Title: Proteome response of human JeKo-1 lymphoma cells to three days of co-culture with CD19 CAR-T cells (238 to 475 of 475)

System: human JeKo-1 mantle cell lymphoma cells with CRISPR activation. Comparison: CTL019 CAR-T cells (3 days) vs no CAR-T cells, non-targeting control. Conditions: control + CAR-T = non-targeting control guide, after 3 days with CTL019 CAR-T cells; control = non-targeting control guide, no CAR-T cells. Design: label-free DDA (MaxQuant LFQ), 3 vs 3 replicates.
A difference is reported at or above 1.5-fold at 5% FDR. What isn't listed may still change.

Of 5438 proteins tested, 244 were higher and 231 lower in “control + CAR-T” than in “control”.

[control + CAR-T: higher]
Rho GTPase-activating protein 25 (ARHGAP25): 1.9×, 3/3 agree, q=0.006; Protein C10 (C12orf57): 1.9×, 3/3 agree, q=0.04; Protein S100-A11 (S100A11): 1.9×, 3/3 agree, q=0.008; HLA class I histocompatibility antigen, C alpha chain (HLA-C): 1.9×, 3/3 agree, q=0.006; Serine/threonine-protein phosphatase 2A 56 kDa regulatory subunit beta isoform (PPP2R5B): 1.9×, 3/3 agree, q=0.02; Serine/threonine-protein kinase D2 (PRKD2): 1.9×, 3/3 agree, q=0.01; Interferon-induced, double-stranded RNA-activated protein kinase (EIF2AK2): 1.9×, 3/3 agree, q=0.001; Nuclear receptor coactivator 7 (NCOA7): 1.9×, 3/3 agree, q=0.02; Protein transport protein Sec24D (SEC24D): 1.8×, 3/3 agree, q=0.003; Rho-related GTP-binding protein RhoC (RHOC): 1.8×, 3/3 agree, q=0.02; Ras association domain-containing protein 2 (RASSF2): 1.8×, 3/3 agree, q=0.006.
Nuclear factor NF-kappa-B p100 subunit (NFKB2): 1.8×, 3/3 agree, q=0.0009; Glutaredoxin-related protein 5, mitochondrial (GLRX5): 1.8×, 3/3 agree, q=0.02; Thiamine-triphosphatase (THTPA): 1.8×, 3/3 agree, q=0.02; Ufm1-specific protease 2 (UFSP2): 1.8×, 3/3 agree, q=0.01; Unconventional myosin-Ig (MYO1G): 1.8×, 3/3 agree, q=0.002; Caspase recruitment domain-containing protein 19 (CARD19): 1.8×, 3/3 agree, q=0.01; Aspartyl aminopeptidase (DNPEP): 1.8×, 3/3 agree, q=0.001; Ubiquitin domain-containing protein UBFD1 (UBFD1): 1.8×, 3/3 agree, q=0.02; Ubiquitin-like protein ISG15 (ISG15): 1.8×, 3/3 agree, q=0.004; Gamma-enolase (ENO2): 1.8×, 3/3 agree, q=0.002; Gelsolin (GSN): 1.8×, 3/3 agree, q=0.005.
ER membrane protein complex subunit 8 (EMC8): 1.8×, 3/3 agree, q=0.03; Tribbles homolog 3 (TRIB3): 1.8×, 3/3 agree, q=0.03; Echinoderm microtubule-associated protein-like 2 (EML2): 1.8×, 3/3 agree, q=0.003; Four and a half LIM domains protein 3 (FHL3): 1.8×, 3/3 agree, q=0.02; E3 ubiquitin-protein ligase DTX3L (DTX3L): 1.8×, 3/3 agree, q=0.008; Hexokinase-2 (HK2): 1.8×, 3/3 agree, q=0.001; Nesprin-1 (SYNE1): 1.8×, 3/3 agree, q=0.04; E3 ubiquitin-protein ligase TRIM21 (TRIM21): 1.8×, 3/3 agree, q=0.002; SAM domain-containing protein SAMSN-1 (SAMSN1): 1.8×, 3/3 agree, q=0.03; Motile sperm domain-containing protein 2 (MOSPD2): 1.8×, 3/3 agree, q=0.04; Protein YIPF4 (YIPF4): 1.8×, 3/3 agree, q=0.03.
Eukaryotic translation initiation factor 4 gamma 2 (EIF4G2): 1.8×, 3/3 agree, q=0.002; FMR1-interacting protein NUFIP2 (NUFIP2): 1.8×, 3/3 agree, q=0.007; Serine/threonine-protein kinase VRK2 (VRK2): 1.8×, 3/3 agree, q=0.04; ATP-binding cassette sub-family B member 6 (ABCB6): 1.8×, 3/3 agree, q=0.02; Endoplasmic reticulum chaperone BiP (HSPA5): 1.8×, 3/3 agree, q=0.001; Arginyl-tRNA--protein transferase 1 (ATE1): 1.7×, 3/3 agree, q=0.04; HLA class I histocompatibility antigen, B alpha chain (HLA-B): 1.7×, 3/3 agree, q=0.04; Cytoplasmic 60S subunit biogenesis factor ZNF622 (ZNF622): 1.7×, 3/3 agree, q=0.005; Alpha-soluble NSF attachment protein (NAPA): 1.7×, 3/3 agree, q=0.02; CREB-regulated transcription coactivator 2 (CRTC2): 1.7×, 3/3 agree, q=0.05; General vesicular transport factor p115 (USO1): 1.7×, 3/3 agree, q=0.003.
Syntaxin-5 (STX5): 1.7×, 3/3 agree, q=0.03; Ubiquitin carboxyl-terminal hydrolase 15 (USP15): 1.7×, 3/3 agree, q=0.002; Serpin H1 (SERPINH1): 1.7×, 3/3 agree, q=0.001; Squalene monooxygenase (SQLE): 1.7×, 3/3 agree, q=0.03; GPI-anchor transamidase component PIGS (PIGS): 1.7×, 3/3 agree, q=0.03; Isocitrate dehydrogenase [NAD] subunit alpha, mitochondrial (IDH3A): 1.7×, 3/3 agree, q=0.008; Endoplasmic reticulum aminopeptidase 1 (ERAP1): 1.7×, 3/3 agree, q=0.004; Calreticulin (CALR): 1.7×, 3/3 agree, q=0.01; Ubiquitin-conjugating enzyme E2 H (UBE2H): 1.7×, 3/3 agree, q=0.008; Protein THEMIS2 (THEMIS2): 1.7×, 3/3 agree, q=0.02; Cyclin-dependent kinase inhibitor 2A (CDKN2A): 1.7×, 3/3 agree, q=0.004.
Proteasome activator complex subunit 1 (PSME1): 1.7×, 3/3 agree, q=0.002; Cystatin-B (CSTB): 1.7×, 3/3 agree, q=0.02; Perilipin-2 (PLIN2): 1.7×, 3/3 agree, q=0.04; Protein disulfide-isomerase A6 (PDIA6): 1.7×, 3/3 agree, q=0.009; Ubiquinone biosynthesis monooxygenase COQ6, mitochondrial (COQ6): 1.7×, 3/3 agree, q=0.03; Phosphoglycerate mutase 1 (PGAM1): 1.6×, 3/3 agree, q=0.04; Palmitoyl-protein thioesterase 1 (PPT1): 1.6×, 3/3 agree, q=0.02; Serine--tRNA ligase, cytoplasmic (SARS1): 1.6×, 3/3 agree, q=0.002; Disks large-associated protein 4 (DLGAP4): 1.6×, 3/3 agree, q=0.02; Methyl-CpG-binding domain protein 2 (MBD2): 1.6×, 3/3 agree, q=0.02; Proteasome subunit beta type-8 (PSMB8): 1.6×, 3/3 agree, q=0.008.
CD48 antigen (CD48): 1.6×, 3/3 agree, q=0.007; Integrator complex subunit 12 (INTS12): 1.6×, 3/3 agree, q=0.05; Selenide, water dikinase 2 (SEPHS2): 1.6×, 3/3 agree, q=0.02; Cyclin-H (CCNH): 1.6×, 3/3 agree, q=0.03; Protein transport protein Sec24A (SEC24A): 1.6×, 3/3 agree, q=0.01; Retinol dehydrogenase 11 (RDH11): 1.6×, 3/3 agree, q=0.02; Proteasome subunit alpha type-5 (PSMA5): 1.6×, 3/3 agree, q=0.03; Dolichyl-phosphate beta-glucosyltransferase (ALG5): 1.6×, 3/3 agree, q=0.02; Protein kinase C delta type (PRKCD): 1.6×, 3/3 agree, q=0.02; Cell growth-regulating nucleolar protein (LYAR): 1.6×, 3/3 agree, q=0.03; ER membrane protein complex subunit 2 (EMC2): 1.6×, 3/3 agree, q=0.02.
Endonuclease domain-containing 1 protein (ENDOD1): 1.6×, 3/3 agree, q=0.04; BET1 homolog (BET1): 1.6×, 3/3 agree, q=0.02; Isochorismatase domain-containing protein 1 (ISOC1): 1.6×, 3/3 agree, q=0.03; Interferon-stimulated 20 kDa exonuclease-like 2 (ISG20L2): 1.6×, 3/3 agree, q=0.02; Small COPII coat GTPase SAR1B (SAR1B): 1.6×, 3/3 agree, q=0.04; Vesicle-associated membrane protein 3 (VAMP3): 1.6×, 3/3 agree, q=0.05; 40S small subunit processome assembly factor 1 (FSAF1): 1.6×, 3/3 agree, q=0.05; DnaJ homolog subfamily B member 11 (DNAJB11): 1.6×, 3/3 agree, q=0.008; Translocon-associated protein subunit delta (SSR4): 1.6×, 3/3 agree, q=0.04; Vesicular integral-membrane protein VIP36 (LMAN2): 1.6×, 3/3 agree, q=0.04; Transcription factor MafG (MAFG/MAFF/MAFK): 1.6×, 3/3 agree, q=0.03.
Mitochondrial import inner membrane translocase subunit TIM14 (DNAJC19): 1.6×, 3/3 agree, q=0.05; N-acetylneuraminate-9-phosphate synthase (NANS): 1.6×, 3/3 agree, q=0.01; Protein ERGIC-53 (LMAN1): 1.6×, 3/3 agree, q=0.01; Bromodomain adjacent to zinc finger domain protein 1A (BAZ1A): 1.6×, 3/3 agree, q=0.01; Deoxynucleoside triphosphate triphosphohydrolase SAMHD1 (SAMHD1): 1.6×, 3/3 agree, q=0.007; Roquin-1 (RC3H1): 1.6×, 3/3 agree, q=0.05; Zinc finger CCCH domain-containing protein 7B (ZC3H7B): 1.6×, 3/3 agree, q=0.02; Isocitrate dehydrogenase [NAD] subunit beta, mitochondrial (IDH3B): 1.6×, 3/3 agree, q=0.008; Metal cation symporter ZIP14 (SLC39A14): 1.5×, 3/3 agree, q=0.04; Protein disulfide-isomerase A3 (PDIA3): 1.5×, 3/3 agree, q=0.003; Serine/threonine-protein kinase RIO3 (RIOK3): 1.5×, 3/3 agree, q=0.05.
Syntaxin-17 (STX17): 1.5×, 3/3 agree, q=0.02; Translocation protein SEC63 homolog (SEC63): 1.5×, 3/3 agree, q=0.04; Uncharacterized protein CXorf38 (CXorf38): 1.5×, 3/3 agree, q=0.02; Tyrosine-protein kinase Fer (FER): 1.5×, 3/3 agree, q=0.04; N-terminal kinase-like protein (SCYL1): 1.5×, 3/3 agree, q=0.009; Arf-GAP domain and FG repeat-containing protein 1 (AGFG1): 1.5×, 3/3 agree, q=0.04; Protein ARK2N (ARK2N): 1.5×, 3/3 agree, q=0.04; Outer mitochondrial transmembrane helix translocase (ATAD1): 1.5×, 3/3 agree, q=0.03; UDP-N-acetylglucosamine transferase subunit ALG13 (ALG13): 1.5×, 3/3 agree, q=0.03; Ras-related protein Rab-7a (RAB7A): 1.5×, 3/3 agree, q=0.008; 2'-5'-oligoadenylate synthase 1 (OAS1): 1.5×, 3/3 agree, q=0.03.
Transmembrane 9 superfamily member 4 (TM9SF4): 1.5×, 3/3 agree, q=0.05; Mesencephalic astrocyte-derived neurotrophic factor (MANF): 1.5×, 3/3 agree, q=0.02; Methionine--tRNA ligase, mitochondrial (MARS2): 1.5×, 3/3 agree, q=0.04; Thiosulfate sulfurtransferase (TST): 1.5×, 3/3 agree, q=0.02; Cathepsin S (CTSS): 1.5×, 3/3 agree, q=0.02; Ras-related protein Rab-21 (RAB21): 1.5×, 3/3 agree, q=0.04; Thioredoxin-related transmembrane protein 1 (TMX1): 1.5×, 3/3 agree, q=0.03; Golgin subfamily B member 1 (GOLGB1): 1.5×, 3/3 agree, q=0.03; KRR1 small subunit processome component homolog (KRR1): 1.5×, 3/3 agree, q=0.03; Protein SEC13 homolog (SEC13): 1.5×, 3/3 agree, q=0.04; E3 ubiquitin-protein ligase RNF126 (RNF126): 1.5×, 3/3 agree, q=0.008.
Prelamin-A/C (LMNA): 1.5×, 3/3 agree, q=0.006.

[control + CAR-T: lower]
Protein CBFA2T3 (CBFA2T3): 1.9×, 2/2 agree, q=0.04; Choline kinase alpha (CHKA): 1.9×, 3/3 agree, q=0.04; Kinesin-like protein KIF15 (KIF15): 1.9×, 3/3 agree, q=0.007; Active breakpoint cluster region-related protein (ABR): 1.9×, 3/3 agree, q=0.006; Chromatin assembly factor 1 subunit A (CHAF1A): 1.8×, 3/3 agree, q=0.009; Dihydrofolate reductase (DHFR): 1.8×, 3/3 agree, q=0.02; Vacuolar protein sorting-associated protein 52 homolog (VPS52): 1.8×, 3/3 agree, q=0.03; Centromere protein M (CENPM): 1.8×, 3/3 agree, q=0.03; Zinc finger HIT domain-containing protein 3 (ZNHIT3): 1.8×, 3/3 agree, q=0.02; Beta-adrenergic receptor kinase 1 (GRK2): 1.8×, 3/3 agree, q=0.002; Guanine nucleotide-binding protein G(I)/G(S)/G(O) subunit gamma-5 (GNG5): 1.8×, 3/3 agree, q=0.01; B-cell linker protein (BLNK): 1.8×, 3/3 agree, q=0.01; 2-oxoglutarate and iron-dependent oxygenase domain-containing protein 2 (OGFOD2): 1.8×, 3/3 agree, q=0.04; NAD kinase (NADK): 1.8×, 3/3 agree, q=0.008; Cytochrome c oxidase assembly factor 4 homolog, mitochondrial (COA4): 1.8×, 3/3 agree, q=0.04; Myc proto-oncogene protein (MYC): 1.8×, 2/2 agree, q=0.05.
Rac GTPase-activating protein 1 (RACGAP1): 1.8×, 3/3 agree, q=0.02; Histone-lysine N-methyltransferase SMYD3 (SMYD3): 1.8×, 3/3 agree, q=0.009; DNA-binding protein Ikaros (IKZF1): 1.8×, 3/3 agree, q=0.05; BCL11 transcription factor A (BCL11A): 1.8×, 3/3 agree, q=0.01; Serine/threonine-protein phosphatase 2A 56 kDa regulatory subunit gamma isoform (PPP2R5C): 1.8×, 3/3 agree, q=0.04; Splicing factor ESS-2 homolog (ESS2): 1.8×, 3/3 agree, q=0.03; Borealin (CDCA8): 1.8×, 3/3 agree, q=0.01; EH domain-binding protein 1-like protein 1 (EHBP1L1): 1.8×, 3/3 agree, q=0.04; Interferon regulatory factor 2-binding protein 2 (IRF2BP2): 1.8×, 3/3 agree, q=0.007; EF-hand calcium-binding domain-containing protein 4B (CRACR2A): 1.8×, 3/3 agree, q=0.04; Equilibrative nucleoside transporter 1 (SLC29A1): 1.8×, 3/3 agree, q=0.04; Centrosomal protein of 97 kDa (CEP97): 1.8×, 3/3 agree, q=0.04; Mitochondrial import inner membrane translocase subunit Tim8 B (TIMM8B): 1.7×, 3/3 agree, q=0.009; HLA class II histocompatibility antigen gamma chain (CD74): 1.7×, 3/3 agree, q=0.007; Huntingtin-interacting protein 1-related protein (HIP1R): 1.7×, 3/3 agree, q=0.007; Proteasome subunit beta type-6 (PSMB6): 1.7×, 3/3 agree, q=0.006.
Coiled-coil domain-containing protein 82 (CCDC82): 1.7×, 3/3 agree, q=0.04; Chromatin assembly factor 1 subunit B (CHAF1B): 1.7×, 3/3 agree, q=0.007; Dedicator of cytokinesis protein 11 (DOCK11): 1.7×, 3/3 agree, q=0.004; Kelch-like ECH-associated protein 1 (KEAP1): 1.7×, 3/3 agree, q=0.01; Protein FAM107B (FAM107B): 1.7×, 3/3 agree, q=0.003; Tonsoku-like protein (TONSL): 1.7×, 3/3 agree, q=0.03; Xaa-Arg dipeptidase (PM20D2): 1.7×, 3/3 agree, q=0.05; Kinesin-like protein KIF11 (KIF11): 1.7×, 3/3 agree, q=0.01; Ubiquitin-conjugating enzyme E2 C (UBE2C): 1.7×, 3/3 agree, q=0.05; Multifunctional protein CAD (CAD): 1.7×, 3/3 agree, q=0.001; Leukosialin (SPN): 1.7×, 3/3 agree, q=0.01; LIM domain-containing protein 2 (LIMD2): 1.7×, 3/3 agree, q=0.006; Drebrin (DBN1): 1.7×, 3/3 agree, q=0.01; Branched-chain-amino-acid aminotransferase, mitochondrial (BCAT2): 1.7×, 3/3 agree, q=0.02; Rho GTPase-activating protein 15 (ARHGAP15): 1.7×, 3/3 agree, q=0.006; TRAF-interacting protein with FHA domain-containing protein A (TIFA): 1.7×, 3/3 agree, q=0.02.
GTP-binding protein 10 (GTPBP10): 1.7×, 3/3 agree, q=0.01; Transcription intermediary factor 1-beta (TRIM28): 1.7×, 3/3 agree, q=0.009; Large ribosomal subunit protein uL14m (MRPL14): 1.7×, 3/3 agree, q=0.04; HIRA-interacting protein 3 (HIRIP3): 1.7×, 3/3 agree, q=0.01; Probable helicase senataxin (SETX): 1.7×, 3/3 agree, q=0.02; Dedicator of cytokinesis protein 7 (DOCK7): 1.7×, 3/3 agree, q=0.05; Forkhead box protein P1 (FOXP1): 1.6×, 3/3 agree, q=0.03; Catalase (CAT): 1.6×, 3/3 agree, q=0.004; DNA dC->dU-editing enzyme APOBEC-3C (APOBEC3C): 1.6×, 3/3 agree, q=0.01; Phosphatidylinositol 3,4,5-trisphosphate-dependent Rac exchanger 1 protein (PREX1): 1.6×, 3/3 agree, q=0.01; tRNA (guanine(6)-N(2))-methyltransferase THUMP3 (THUMPD3): 1.6×, 3/3 agree, q=0.01; Rho GTPase-activating protein 45 (ARHGAP45): 1.6×, 3/3 agree, q=0.003; Serine/threonine-protein kinase tousled-like 1 (TLK1): 1.6×, 3/3 agree, q=0.04; Erbin (ERBIN): 1.6×, 3/3 agree, q=0.02; IQ motif and SEC7 domain-containing protein 1 (IQSEC1): 1.6×, 3/3 agree, q=0.006; Signal-induced proliferation-associated protein 1 (SIPA1): 1.6×, 3/3 agree, q=0.009.
D-3-phosphoglycerate dehydrogenase (PHGDH): 1.6×, 3/3 agree, q=0.004; CD180 antigen (CD180): 1.6×, 3/3 agree, q=0.01; Prenylcysteine oxidase 1-like (PCYOX1L): 1.6×, 3/3 agree, q=0.04; Inositol 1,4,5-triphosphate receptor associated 2 (IRAG2): 1.6×, 3/3 agree, q=0.02; Small ribosomal subunit protein uS2m (MRPS2): 1.6×, 3/3 agree, q=0.01; DNA ligase 1 (LIG1): 1.6×, 3/3 agree, q=0.005; Transducin-like enhancer protein 1 (TLE1): 1.6×, 2/2 agree, q=0.04; Guanine nucleotide-binding protein G(I)/G(S)/G(O) subunit gamma-7 (GNG7): 1.6×, 3/3 agree, q=0.04; E3 ubiquitin-protein ligase HERC2 (HERC2): 1.6×, 3/3 agree, q=0.02; Afadin (AFDN): 1.6×, 3/3 agree, q=0.04; Methylmalonyl-CoA mutase, mitochondrial (MMUT): 1.6×, 3/3 agree, q=0.02; Cytochrome c oxidase assembly factor 3 homolog, mitochondrial (COA3): 1.6×, 3/3 agree, q=0.03; Coronin-1A (CORO1A): 1.6×, 3/3 agree, q=0.003; Calmin (CLMN): 1.6×, 3/3 agree, q=0.05; Y-box-binding protein 2 (YBX2): 1.6×, 3/3 agree, q=0.04; Diphosphoinositol polyphosphate phosphohydrolase 2 (NUDT4): 1.6×, 3/3 agree, q=0.03.
Serine/threonine-protein kinase WNK1 (WNK1): 1.6×, 3/3 agree, q=0.04; Transforming acidic coiled-coil-containing protein 3 (TACC3): 1.6×, 3/3 agree, q=0.009; Histone-lysine N-methyltransferase EHMT1 (EHMT1): 1.6×, 3/3 agree, q=0.04; Integrator complex assembly factor BRAT1 (BRAT1): 1.6×, 3/3 agree, q=0.04; DNA topoisomerase 2-alpha (TOP2A): 1.6×, 3/3 agree, q=0.05; DNA primase small subunit (PRIM1): 1.6×, 3/3 agree, q=0.01; Kinetochore protein NDC80 homolog (NDC80): 1.6×, 3/3 agree, q=0.04; Heat shock protein beta-1 (HSPB1): 1.6×, 3/3 agree, q=0.03; Zinc finger protein 330 (ZNF330): 1.6×, 3/3 agree, q=0.03; LIM domain-containing protein 1 (LIMD1): 1.6×, 3/3 agree, q=0.01; Leukocyte antigen CD37 (CD37): 1.6×, 3/3 agree, q=0.01; Gametocyte-specific factor 1 (GTSF1): 1.6×, 3/3 agree, q=0.01; Tumor protein D52 (H0YC42): 1.6×, 3/3 agree, q=0.008; Peroxisomal multifunctional enzyme type 2 (HSD17B4): 1.6×, 3/3 agree, q=0.007; Acidic fibroblast growth factor intracellular-binding protein (FIBP): 1.6×, 3/3 agree, q=0.04; Dihydropyrimidinase-related protein 2 (DPYSL2): 1.6×, 3/3 agree, q=0.009.
Large ribosomal subunit protein bL9m (MRPL9): 1.6×, 3/3 agree, q=0.04; Formin-like protein 1 (FMNL1): 1.6×, 3/3 agree, q=0.008; Polypyrimidine tract-binding protein 2 (PTBP2): 1.5×, 3/3 agree, q=0.008; Ribonuclease H2 subunit B (RNASEH2B): 1.5×, 3/3 agree, q=0.03; RasGAP-activating-like protein 1 (RASAL1): 1.5×, 3/3 agree, q=0.01; Phosphatidylinositol-3-phosphate phosphatase MTMR1 (MTMR1): 1.5×, 3/3 agree, q=0.02; SH3 domain-containing kinase-binding protein 1 (SH3KBP1): 1.5×, 3/3 agree, q=0.03; Putative E3 ubiquitin-protein ligase UBR7 (UBR7): 1.5×, 3/3 agree, q=0.01; ETS-related transcription factor Elf-2 (ELF2): 1.5×, 3/3 agree, q=0.04; FERM domain-containing protein 8 (FRMD8): 1.5×, 3/3 agree, q=0.04; Reticulocalbin-2 (RCN2): 1.5×, 3/3 agree, q=0.02; Estradiol 17-beta-dehydrogenase 11 (HSD17B11): 1.5×, 3/3 agree, q=0.02; Spectrin alpha chain, non-erythrocytic 1 (SPTAN1): 1.5×, 3/3 agree, q=0.005; DENN domain-containing protein 1C (DENND1C): 1.5×, 3/3 agree, q=0.05; Dipeptidase 3 (DPEP3): 1.5×, 3/3 agree, q=0.03; DNA polymerase alpha catalytic subunit (POLA1): 1.5×, 3/3 agree, q=0.02.
ATP-dependent RNA helicase DDX54 (DDX54): 1.5×, 3/3 agree, q=0.02; RAC-alpha serine/threonine-protein kinase (AKT1): 1.5×, 3/3 agree, q=0.02; Disks large homolog 1 (DLG1): 1.5×, 3/3 agree, q=0.03; Inositol-3-phosphate synthase 1 (ISYNA1): 1.5×, 3/3 agree, q=0.03.